**SCO0930 – Lipoprotein, Streptomyces coelicolor**

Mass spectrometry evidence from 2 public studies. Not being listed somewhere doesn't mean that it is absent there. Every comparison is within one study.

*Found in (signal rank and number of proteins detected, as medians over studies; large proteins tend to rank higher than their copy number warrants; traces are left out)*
- cultured cells: #1300 of 1900 (2 studies, 1100 to 1400)

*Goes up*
- strain 2H1A vs wild type — Streptomyces coelicolor colonies grown on SFM agar — 7.5× (n=3)
- strain 2H1I vs wild type — Streptomyces coelicolor colonies grown on SFM agar — 2.3× (n=3)
- strain 8H1B vs wild type — Streptomyces coelicolor colonies grown on SFM agar — 5.3× (n=3)
- strain 9H1B vs wild type — Streptomyces coelicolor colonies grown on SFM agar — 5.7× (n=3)